# PPP1CC Serine/threonine-protein phosphatase, Canis lupus

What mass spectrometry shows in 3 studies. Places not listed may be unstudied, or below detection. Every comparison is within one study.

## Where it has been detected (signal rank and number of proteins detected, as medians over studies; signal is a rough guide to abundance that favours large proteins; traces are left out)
endothelial colony-forming cells: rank 1800 of 7200 (1 study)
mammary tumor: rank 1000 of 2000 (1 study)

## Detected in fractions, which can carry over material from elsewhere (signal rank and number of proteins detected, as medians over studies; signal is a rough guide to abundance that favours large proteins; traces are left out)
proximal colon, mucus: rank 510 of 3200 (1 study)
distal colon, mucus: rank 540 of 3600 (1 study)
cecum, mucus: rank 480 of 2700 (1 study)
ileum, mucus: rank 560 of 3100 (1 study)
jejunum, mucus: rank 620 of 3500 (1 study)
duodenum, mucus: rank 710 of 3300 (1 study)